## ASS1 (Argininosuccinate synthase), Equus caballus

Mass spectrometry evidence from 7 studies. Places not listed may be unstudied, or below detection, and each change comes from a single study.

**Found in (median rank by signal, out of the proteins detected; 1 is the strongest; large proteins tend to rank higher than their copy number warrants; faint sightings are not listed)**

* articular cartilage | #310 of 3000 (1 study)
* yolk sac fluid | #190 of 660 (1 study)
* synovial fluid | #210 of 670 (1 study)
* deep digital flexor tendon | #1100 of 3900 (1 study)
* right ventricle | #1500 of 4600 (1 study)
* superficial digital flexor tendon | #1500 of 4600 (1 study)
* common digital extensor tendon | #1700 of 3800 (1 study)
* left ventricle | #1600 of 3600 (2 studies, 1600 to 1700)
* left atrium | #1600 of 3100 (3 studies, 1400 to 1900)
* right atrium | #1800 of 3900 (2 studies, 1800 to 1900)

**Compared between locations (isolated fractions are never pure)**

* Equus caballus; deep digital flexor tendon vs common digital extensor tendon: 1.9x higher (n=19)